Protein inventory of human U2OS osteosarcoma cells (1 to 356 of 6412)

U2OS is a human osteosarcoma cell line widely used in cell biology and imaging studies. Whole-cell lysates of cultured U2OS cells were analysed by high-resolution shotgun proteomics. This was part of a survey of commonly used laboratory cell lines, and proteins were quantified by label-free intensity.

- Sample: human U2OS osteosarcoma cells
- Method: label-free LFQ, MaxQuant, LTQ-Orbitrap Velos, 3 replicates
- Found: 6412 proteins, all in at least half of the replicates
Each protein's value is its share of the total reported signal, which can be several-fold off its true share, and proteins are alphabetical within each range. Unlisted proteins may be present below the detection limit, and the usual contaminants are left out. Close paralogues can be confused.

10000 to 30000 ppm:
Neuroblast differentiation-associated protein AHNAK (AHNAK) [Q09666].

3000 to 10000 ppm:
Alpha-actinin-1 (ACTN1) [P12814]; Alpha-actinin-4 (ACTN4) [O43707]; Annexin A5 (ANXA5) [P08758]; Clathrin heavy chain 1 (CLTC) [Q00610]; Cytoplasmic dynein 1 heavy chain 1 (DYNC1H1) [Q14204]; Elongation factor 2 (EEF2) [P13639]; Fatty acid synthase (FASN) [P49327]; Filamin-A (FLNA) [P21333]; Filamin-C (FLNC) [Q14315]; Heat shock protein HSP 90-alpha (HSP90AA1) [P07900]; Heat shock 70 kDa protein 4 (HSPA4) [P34932]; Endoplasmic reticulum chaperone BiP (HSPA5) [P11021]; Heat shock cognate 71 kDa protein (HSPA8) [P11142]; Ras GTPase-activating-like protein IQGAP1 (IQGAP1) [P46940]; Myosin-9 (MYH9) [P35579]; Plectin (PLEC) [Q15149]; Threonine--tRNA ligase 1, cytoplasmic (TARS1) [P26639].

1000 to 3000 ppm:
Alanine--tRNA ligase, cytoplasmic (AARS1) [P49588]; Aconitate hydratase, mitochondrial (ACO2) [Q99798]; Annexin A2 (ANXA2/ANXA2P2) [P07355]; Annexin A6, isoform CRA_c (ANXA6) [A6NN80]; Asparagine synthetase [glutamine-hydrolyzing] (ASNS) [P08243]; ATP synthase F(1) complex subunit alpha, mitochondrial (ATP5F1A) [P25705]; ATP synthase F(1) complex subunit beta, mitochondrial (ATP5F1B) [P06576]; Calretinin (CALB2) [P22676]; cDNA FLJ75174, highly similar to Homo sapiens calmodulin 1 (phosphorylase kinase, delta), mRNA (CALM) [B4DJ51].
Calpain-2 catalytic subunit (CAPN2) [P17655]; T-complex protein 1 subunit beta (CCT2) [P78371]; T-complex protein 1 subunit gamma (CCT3) [P49368]; T-complex protein 1 subunit epsilon (CCT5) [P48643]; T-complex protein 1 subunit theta (CCT8) [P50990]; Cofilin-1 (CFL1) [P23528]; Chloride intracellular channel protein 4 (CLIC4) [Q9Y696]; Coatomer subunit alpha (COPA) [P53621]; Alpha-crystallin B chain (CRYAB) [P02511].
Exportin-2 (CSE1L) [P55060]; DNA damage-binding protein 1 (DDB1) [Q16531]; Nucleolar RNA helicase 2 (DDX21) [Q9NR30]; Probable ATP-dependent RNA helicase DDX5 (DDX5) [P17844]; ATP-dependent RNA helicase DHX15 (DHX15) [O43143]; Elongation factor 1-alpha 1 (EEF1A1) [P68104]; Elongation factor 1-gamma (EEF1G) [P26641]; Eukaryotic translation initiation factor 3 subunit A (EIF3A) [Q14152]; Eukaryotic translation initiation factor 3 subunit B (EIF3B) [P55884].
Eukaryotic initiation factor 4A-I (EIF4A1) [P60842]; Eukaryotic translation initiation factor 4 gamma 1 (EIF4G1) [Q04637]; Eukaryotic translation initiation factor 5A-1 (EIF5A/EIF5AL1) [P63241]; Alpha-enolase (ENO1) [P06733]; Bifunctional glutamate/proline--tRNA ligase (EPRS1) [P07814]; ERO1-like protein alpha (ERO1A) [Q96HE7]; Extended synaptotagmin-1 (ESYT1) [Q9BSJ8]; Ezrin (EZR) [P15311]; Filamin-B (FLNB) [O75369].
Glucose-6-phosphate 1-dehydrogenase (G6PD) [P11413]; Neutral alpha-glucosidase AB (GANAB) [Q14697]; Glyceraldehyde-3-phosphate dehydrogenase (GAPDH) [P04406]; Uncharacterized protein GARS (GARS) [Q75MN1]; Stalled ribosome sensor GCN1 (GCN1) [Q92616]; Rab GDP dissociation inhibitor beta (GDI2) [P50395]; Glucose-6-phosphate isomerase (GPI) [P06744]; Glutathione S-transferase omega-1 (GSTO1) [P78417]; Trifunctional enzyme subunit alpha, mitochondrial (HADHA) [P40939].
Vigilin (HDLBP) [Q00341]; Heterogeneous nuclear ribonucleoprotein F (HNRNPF) [P52597]; Heterogeneous nuclear ribonucleoprotein H (HNRNPH1) [P31943]; Heterogeneous nuclear ribonucleoprotein K (HNRNPK) [P61978]; Heterogeneous nuclear ribonucleoprotein L (HNRNPL) [P14866]; Heterogeneous nuclear ribonucleoprotein R (HNRNPR) [O43390]; Heterogeneous nuclear ribonucleoprotein U (HNRNPU) [Q00839]; Heat shock protein HSP 90-beta (HSP90AB1/HSP90AB3P) [P08238]; Stress-70 protein, mitochondrial (HSPA9) [P38646].
Heat shock protein 105 kDa (HSPH1) [Q92598]; Interleukin enhancer-binding factor 2 (ILF2) [Q12905]; Interleukin enhancer-binding factor 3 (ILF3) [Q12906]; Inosine-5'-monophosphate dehydrogenase 2 (IMPDH2) [P12268]; Lysine--tRNA ligase (KARS1) [Q15046]; Importin subunit beta-1 (KPNB1) [Q14974]; L-lactate dehydrogenase B chain (LDHB) [P07195]; Lamin-B1 (LMNB1) [P20700]; Leucine-rich PPR motif-containing protein, mitochondrial (LRPPRC) [P42704].
Melanoma-associated antigen 4 (MAGEA4) [P43358]; Putative uncharacterized protein MATR3 (MATR3) [A8MXP9]; DNA replication licensing factor MCM2 (MCM2) [P49736]; C-1-tetrahydrofolate synthase, cytoplasmic (MTHFD1) [P11586]; Myosin regulatory light chain 12B (MYL12B/MYL12A) [O14950]; Nucleolin (NCL) [P19338]; Nestin (NES) [P48681]; Nucleoside diphosphate kinase B (NME2) [P22392]; Non-POU domain-containing octamer-binding protein (NONO) [Q15233].
Nucleophosmin (NPM1) [P06748]; Protein disulfide-isomerase (P4HB) [P07237]; Bifunctional phosphoribosylaminoimidazole carboxylase/phosphoribosylaminoimidazole succinocarboxamide synthetase (PAICS) [P22234]; Poly [ADP-ribose] polymerase 1 (PARP1) [P09874]; Protein disulfide-isomerase A6 (PDIA6) [Q15084]; Profilin-1 (PFN1) [P07737]; Phosphoglycerate mutase 1 (PGAM1) [P18669]; Phosphoglycerate kinase 1 (PGK1) [P00558]; Pyruvate kinase PKM (PKM) [P14618].
Inorganic pyrophosphatase (PPA1) [Q15181]; Peptidyl-prolyl cis-trans isomerase B (PPIB) [P23284]; Peroxiredoxin-1 (PRDX1) [Q06830]; Peroxiredoxin-6 (PRDX6) [P30041]; Glucosidase 2 subunit beta (PRKCSH) [P14314]; DNA-dependent protein kinase catalytic subunit (PRKDC) [P78527]; Pre-mRNA-processing-splicing factor 8 (PRPF8) [Q6P2Q9]; 26S proteasome non-ATPase regulatory subunit 13 (PSMD13) [Q9UNM6]; Poly(U)-binding-splicing factor PUF60 (PUF60) [Q9UHX1].
Arginine--tRNA ligase, cytoplasmic (RARS1) [P54136]; RNA-binding protein 12 (RBM12) [Q9NTZ6]; Retinol-binding protein 1 (RBP1) [P09455]; Reticulocalbin-1 (RCN1) [Q15293]; Large ribosomal subunit protein uL1 (RPL10A) [P62906]; Large ribosomal subunit protein uL3 (RPL3) [P39023]; Large ribosomal subunit protein eL30 (RPL30) [P62888]; Large ribosomal subunit protein uL4 (RPL4) [P36578]; Large ribosomal subunit protein eL6 (RPL6) [Q02878].
Dolichyl-diphosphooligosaccharide--protein glycosyltransferase subunit 1 (RPN1) [P04843]; Small ribosomal subunit protein uS5 (RPS2) [P15880]; Ubiquitin-ribosomal protein eS31 fusion protein (RPS27A) [P62979]; Small ribosomal subunit protein eS28 (RPS28) [P62857]; Small ribosomal subunit protein eS4, X isoform (RPS4X) [P62701]; Small ribosomal subunit protein eS8 (RPS8) [P62241]; Small ribosomal subunit protein uS4 (RPS9) [P46781]; RNA-splicing ligase RtcB homolog (RTCB) [Q9Y3I0]; Serine--tRNA ligase, cytoplasmic (SARS1) [P49591].
Serpin H1 (SERPINH1) [P50454]; Protein SET (SET) [Q01105]; 14-3-3 protein sigma (SFN) [P31947]; Splicing factor, proline- and glutamine-rich (SFPQ) [P23246]; Serine hydroxymethyltransferase, mitochondrial (SHMT2) [P34897]; Staphylococcal nuclease domain-containing protein 1 (SND1) [Q7KZF4]; U5 small nuclear ribonucleoprotein 200 kDa helicase (SNRNP200) [O75643]; U1 small nuclear ribonucleoprotein 70 kDa (SNRNP70) [P08621]; Spectrin alpha chain, non-erythrocytic 1 (SPTAN1) [Q13813].
Spectrin beta chain, non-erythrocytic 1 (SPTBN1) [Q01082]; Lupus La protein (SSB) [P05455]; Stress-induced-phosphoprotein 1 (STIP1) [P31948]; Serine-threonine kinase receptor-associated protein (STRAP) [Q9Y3F4]; Heterogeneous nuclear ribonucleoprotein Q (SYNCRIP) [O60506]; Transgelin (TAGLN) [Q01995]; Transgelin-2 (TAGLN2) [P37802]; T-complex protein 1 subunit alpha (TCP1) [P17987]; Talin-1 (TLN1) [Q9Y490].
Triosephosphate isomerase (TPI1) [P60174]; Tropomyosin beta chain (TPM2) [P07951]; Tubulin beta-4B chain (TUBB4B) [P68371]; Elongation factor Tu, mitochondrial (TUFM) [P49411]; Ubiquitin-like modifier-activating enzyme 1 (UBA1) [P22314]; Valine--tRNA ligase (VARS1) [P26640]; Transitional endoplasmic reticulum ATPase (VCP) [P55072]; Vimentin (VIM) [P08670]; WD repeat-containing protein 1 (WDR1) [O75083].
X-ray repair cross-complementing protein 6 (XRCC6) [P12956]; Tyrosine--tRNA ligase, cytoplasmic (YARS1) [P54577]; 14-3-3 protein theta (YWHAQ) [P27348].

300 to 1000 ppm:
ATP-citrate synthase (ACLY) [P53396]; Alcohol dehydrogenase class-3 (ADH5) [P11766]; Adenylosuccinate lyase (ADSL) [P30566]; Adenosylhomocysteinase (AHCY) [P23526]; Protein AHNAK2 (AHNAK2) [Q8IVF2]; Delta-1-pyrroline-5-carboxylate synthase (ALDH18A1) [P54886]; Fructose-bisphosphate aldolase A (ALDOA) [P04075]; Annexin A1 (ANXA1) [P04083]; AP-2 complex subunit beta (AP2B1) [P63010]; ADP-ribosylation factor 1 (ARF1) [P84077]; Rho GDP-dissociation inhibitor 1 (ARHGDIA) [P52565]; Sarcoplasmic/endoplasmic reticulum calcium ATPase 2 (ATP2A2) [P16615]; BAG family molecular chaperone regulator 2 (BAG2) [O95816]; Basigin (BSG) [P35613]; Calcyclin-binding protein (CACYBP) [Q9HB71]; Calreticulin (CALR) [P27797]; Cullin-associated NEDD8-dissociated protein 1 (CAND1) [Q86VP6].
Calnexin (CANX) [P27824]; Adenylyl cyclase-associated protein 1 (CAP1) [Q01518]; F-actin-capping protein subunit alpha-1 (CAPZA1) [P52907]; F-actin-capping protein subunit beta (CAPZB) [P47756]; T-complex protein 1 subunit zeta (CCT6A) [P40227]; T-complex protein 1 subunit eta (CCT7) [Q99832]; Cell division cycle 5-like protein (CDC5L) [Q99459]; Cyclin-dependent kinase 1 (CDK1) [P06493]; Cysteine and histidine-rich domain-containing protein 1 (CHORDC1) [Q9UHD1]; Chloride intracellular channel protein 1 (CLIC1) [O00299]; Cytosolic non-specific dipeptidase (CNDP2) [Q96KP4]; Calponin-1 (CNN1) [P51911]; Collagen alpha-1(I) chain (COL1A1) [P02452]; Coatomer subunit beta' (COPB2) [P35606]; Casein kinase II subunit alpha (CSNK2A1/CSNK2A3) [P68400]; Casein kinase II subunit alpha' (CSNK2A2) [P19784]; Cathepsin B (CTSB) [P07858].
Aspartate--tRNA ligase, cytoplasmic (DARS1) [P14868]; Drebrin (DBN1) [Q16643]; Dynactin subunit 2 (DCTN2) [Q13561]; ATP-dependent RNA helicase DDX1 (DDX1) [Q92499]; Probable ATP-dependent RNA helicase DDX17 (DDX17) [Q92841]; ATP-dependent RNA helicase DDX3X (DDX3X) [O00571]; ATP-dependent RNA helicase A (DHX9) [Q08211]; DnaJ homolog subfamily A member 1 (DNAJA1) [P31689]; DnaJ homolog subfamily C member 9 (DNAJC9) [Q8WXX5]; Elongation factor 1-alpha 2 (EEF1A2) [Q05639]; Elongation factor 1-beta (EEF1B2) [P24534]; Elongation factor 1-delta (EEF1D) [P29692]; 116 kDa U5 small nuclear ribonucleoprotein component (EFTUD2) [Q15029]; Eukaryotic translation initiation factor 2 subunit 1 (EIF2S1) [P05198]; Eukaryotic translation initiation factor 3 subunit C (EIF3C/EIF3CL) [Q99613]; Eukaryotic translation initiation factor 3 subunit D (EIF3D) [O15371]; Eukaryotic translation initiation factor 3 subunit F (EIF3F) [O00303].
Eukaryotic translation initiation factor 3 subunit I (EIF3I) [Q13347]; Eukaryotic translation initiation factor 3 subunit J (EIF3J) [O75822]; Eukaryotic translation initiation factor 3 subunit L (EIF3L) [Q9Y262]; Alpha-endosulfine (ENSA) [O43768]; Band 4.1-like protein 2 (EPB41L2) [O43491]; Band 4.1-like protein 3 (EPB41L3) [Q9Y2J2]; Eukaryotic peptide chain release factor subunit 1 (ETF1) [P62495]; Flap endonuclease 1 (FEN1) [P39748]; Peptidyl-prolyl cis-trans isomerase FKBP3 (FKBP3) [Q00688]; Peptidyl-prolyl cis-trans isomerase FKBP4 (FKBP4) [Q02790]; Fascin (FSCN1) [Q16658]; RNA-binding protein FUS (FUS) [P35637]; Ras GTPase-activating protein-binding protein 1 (G3BP1) [Q13283]; Trifunctional purine biosynthetic protein adenosine-3 (GART) [P22102]; Rab GDP dissociation inhibitor alpha (GDI1) [P31150]; Glutamine--fructose-6-phosphate aminotransferase [isomerizing] 1 (GFPT1) [Q06210]; Glutaminase kidney isoform, mitochondrial (GLS) [O94925].
GMP synthase [glutamine-hydrolyzing] (GMPS) [P49915]; Aspartate aminotransferase, cytoplasmic (GOT1) [P17174]; Aspartate aminotransferase, mitochondrial (GOT2) [P00505]; Gelsolin (GSN) [P06396]; Histone H1.0 (H1-0) [P07305]; Histone H1.2 (H1-2) [P16403]; Histone H2A type 1 (H2AC11/H2AC18/H2AC20/…) [P0C0S8]; Histone H2B type 2-E (H2BC21) [Q16778]; Histone H4 (H4C1) [P62805]; Hepatoma-derived growth factor (HDGF) [P51858]; HEAT repeat-containing protein 1 (HEATR1) [Q9H583]; High mobility group protein B1 (HMGB1/HMGB1P1) [P09429]; Hydroxymethylglutaryl-CoA synthase, cytoplasmic (HMGCS1) [Q01581]; Heterogeneous nuclear ribonucleoprotein A3 (HNRNPA3) [P51991]; Heterogeneous nuclear ribonucleoproteins C1/C2 (HNRNPC) [P07910]; Heterogeneous nuclear ribonucleoprotein D-like (HNRNPDL) [O14979]; Heterogeneous nuclear ribonucleoprotein M (HNRNPM) [P52272].
Endoplasmin (HSP90B1) [P14625]; Heat shock 70 kDa protein 1/2 (HSPA1) [A8K5I0]; Heat shock protein beta-1 (HSPB1) [P04792]; 60 kDa heat shock protein, mitochondrial (HSPD1) [P10809]; Hypoxia up-regulated protein 1 (HYOU1) [Q9Y4L1]; Isoleucine--tRNA ligase, cytoplasmic (IARS1) [P41252]; Jupiter microtubule associated homolog 1 (JPT1) [Q9UK76]; Kinesin-1 heavy chain (KIF5B) [P33176]; Importin subunit alpha-1 (KPNA2) [P52292]; Importin subunit alpha-4 (KPNA3) [O00505]; Cytosol aminopeptidase (LAP3) [P28838]; LIM and SH3 domain protein 1 (LASP1) [Q14847]; L-lactate dehydrogenase A chain (LDHA) [P00338]; Galectin-1 (LGALS1) [P09382]; Protein ERGIC-53 (LMAN1) [P49257]; Prelamin-A/C (LMNA) [P02545]; Lamin-B2 (LMNB2) [Q03252].
Microtubule-actin cross-linking factor 1, isoforms 1/2/3/4/5 (MACF1) [Q9UPN3]; Microtubule-associated protein 1B (MAP1B) [P46821]; Mitogen-activated protein kinase 1 (MAPK1) [P28482]; DNA replication licensing factor MCM4 (MCM4) [P33991]; DNA replication licensing factor MCM6 (MCM6) [Q14566]; Malate dehydrogenase, cytoplasmic (MDH1) [P40925]; Proliferation marker protein Ki-67 (MKI67) [P46013]; mRNA turnover protein 4 homolog (MRTO4) [Q9UKD2]; Moesin (MSN) [P26038]; Exosome RNA helicase MTR4 (MTREX) [P42285]; Major vault protein (MVP) [Q14764]; Myosin-10 (MYH10) [P35580]; Nascent polypeptide-associated complex subunit alpha (NACA) [Q13765]; Asparagine--tRNA ligase, cytoplasmic (NARS1) [O43776]; Puromycin-sensitive aminopeptidase (NPEPPS) [P55786]; NSFL1 cofactor p47 (NSFL1C) [Q9UNZ2]; RNA cytosine C(5)-methyltransferase NSUN2 (NSUN2) [Q08J23].
Nuclear migration protein nudC (NUDC) [Q9Y266]; Obg-like ATPase 1 (OLA1) [Q9NTK5]; Proliferation-associated protein 2G4 (PA2G4) [Q9UQ80]; Polyadenylate-binding protein 1 (PABPC1/PABPC3) [P11940]; Putative G antigen family E member 3 (PAGE2B/PAGE2) [Q5JRK9]; Parkinson disease protein 7 (PARK7) [Q99497]; Protein disulfide-isomerase A3 (PDIA3) [P30101]; Protein disulfide-isomerase A4 (PDIA4) [P13667]; Phosphatidylethanolamine-binding protein 1 (PEBP1) [P30086]; Prohibitin-2 (PHB2) [Q99623]; D-3-phosphoglycerate dehydrogenase (PHGDH) [O43175]; Phosphatidylinositol transfer protein beta isoform (PITPNB) [P48739]; Perilipin-3 (PLIN3) [O60664]; Peptidyl-prolyl cis-trans isomerase A (PPIA) [P62937]; Serine/threonine-protein phosphatase PP1-alpha catalytic subunit (PPP1CA) [P62136]; Serine/threonine-protein phosphatase 2A 65 kDa regulatory subunit A alpha isoform (PPP2R1A) [P30153]; Protein phosphatase 3 catalytic subunit alpha (PPP3CA) [Q08209].
Peroxiredoxin-2 (PRDX2) [P32119]; Protein arginine N-methyltransferase 1 (PRMT1) [Q99873]; Proteasome subunit alpha type-5 (PSMA5) [P28066]; Proteasome subunit alpha type-6 (PSMA6) [P60900]; Proteasome subunit alpha type-7 (PSMA7) [O14818]; 26S proteasome regulatory subunit 7 (PSMC2) [P35998]; 26S proteasome regulatory subunit 6B (PSMC4) [P43686]; 26S proteasome non-ATPase regulatory subunit 1 (PSMD1) [Q99460]; 26S proteasome non-ATPase regulatory subunit 11 (PSMD11) [O00231]; 26S proteasome non-ATPase regulatory subunit 2 (PSMD2) [Q13200]; 26S proteasome non-ATPase regulatory subunit 3 (PSMD3) [O43242]; Glutamine--tRNA ligase (QARS1) [P47897]; Small ribosomal subunit protein RACK1 (RACK1) [P63244]; UV excision repair protein RAD23 homolog B (RAD23B) [P54727]; GTP-binding nuclear protein Ran (RAN) [P62826]; Histone-binding protein RBBP7 (RBBP7) [Q16576]; RNA-binding protein 8A (RBM8A) [Q9Y5S9].
ATP-dependent DNA helicase Q1 (RECQL) [P46063]; Putative uncharacterized protein RPS27 (RP11-422P24.3-002) [Q5T4L4]; Large ribosomal subunit protein uL11 (RPL12) [P30050]; Large ribosomal subunit protein uL13 (RPL13A) [P40429]; Large ribosomal subunit protein eL19 (RPL19) [P84098]; Large ribosomal subunit protein P1 (RPLP1) [P05386]; Large ribosomal subunit protein P2 (RPLP2) [P05387]; Small ribosomal subunit protein uS17 (RPS11) [P62280]; Small ribosomal subunit protein uS10 (RPS20) [P60866]; Ribosomal protein eS27-like (RPS27L/RPS27) [Q71UM5]; Small ribosomal subunit protein uS3 (RPS3) [P23396]; Small ribosomal subunit protein eS1 (RPS3A) [P61247]; Small ribosomal subunit protein uS7 (RPS5) [P46782]; Small ribosomal subunit protein eS7 (RPS7) [P62081]; Small ribosomal subunit protein uS2 (RPSA) [P08865]; RNA transcription, translation and transport factor protein (RTRAF) [Q9Y224]; RuvB-like 1 (RUVBL1) [Q9Y265].
SUMO-activating enzyme subunit 1 (SAE1) [Q9UBE0]; SERPINE1 mRNA-binding protein 1 (SERBP1) [Q8NC51]; ADP/ATP translocase 2 (SLC25A5) [P05141]; Structural maintenance of chromosomes protein 3 (SMC3) [Q9UQE7]; Small nuclear ribonucleoprotein Sm D2 (SNRPD2) [P62316]; Superoxide dismutase [Cu-Zn] (SOD1) [P00441]; Serine/arginine-rich splicing factor 1 (SRSF1) [Q07955]; Hsc70-interacting protein (ST13/ST13P5/ST13P4) [P50502]; Dolichyl-diphosphooligosaccharide--protein glycosyltransferase subunit STT3A (STT3A) [P46977]; Transaldolase (TALDO1) [P37837]; TAR DNA-binding protein 43 (TARDBP) [Q13148]; Transferrin receptor protein 1 (TFRC) [P02786]; Transketolase (TKT) [P29401]; Thymosin beta-4 (TMSB4X) [P62328]; Transportin-1 (TNPO1) [Q92973]; DNA topoisomerase 2-beta (TOP2B) [Q02880]; Nucleoprotein TPR (TPR) [P12270].
Alpha-tubulin 2 (TUBA2) [Q1ZYQ1]; Tubulin alpha-4A chain (TUBA4A) [P68366]; Thioredoxin (TXN) [P10599]; Thioredoxin domain-containing protein 5 (TXNDC5) [Q8NBS9]; Ubiquitin-conjugating enzyme E2 N (UBE2N/UBE2NL) [P61088]; UDP-glucose:glycoprotein glucosyltransferase 1 (UGGT1) [Q9NYU2]; Ubiquitin carboxyl-terminal hydrolase 5 (USP5) [P45974]; Ubiquitin carboxyl-terminal hydrolase 9X (USP9X) [Q93008]; Vinculin (VCL) [P18206]; Non-selective voltage-gated ion channel VDAC2 (VDAC2) [P45880]; Exportin-1 (XPO1) [O14980]; X-ray repair cross-complementing protein 5 (XRCC5) [P13010]; 14-3-3 protein epsilon (YWHAE) [P62258].

Large cytoskeletal and adhesion proteins rank highest: AHNAK, non-muscle myosin-9, plectin, filamins A, B and C, alpha-actinins and transgelin. This fits the mesenchymal, strongly adherent character of these cells, although summed intensity also favours large proteins. The cancer-testis antigen MAGEA4 is among the most abundant proteins, and collagen-processing chaperones such as serpin H1 and protein disulfide-isomerases are prominent.